Pseudomonas putida PP_0196 (ABC transporter, ATP-binding protein, putative)

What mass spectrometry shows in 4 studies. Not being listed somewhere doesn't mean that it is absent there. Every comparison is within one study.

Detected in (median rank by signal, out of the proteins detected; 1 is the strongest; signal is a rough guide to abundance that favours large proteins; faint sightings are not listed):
- cultured cells  rank 1300 of 1900 (3 studies, 990 to 1300)

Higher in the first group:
- genome-reduced Pseudomonas putida KT2440 SEM1.4 cells grown on acetate minimal medium; gacA E197K and fabB L77P double mutant vs parental strain, both grown in 100 mM acetate: 5.3× (n=4)

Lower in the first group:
- Pseudomonas putida KT2440 engineered strain 2595; 24 h vs 8 h in deepwell plates: 4.7× (n=3)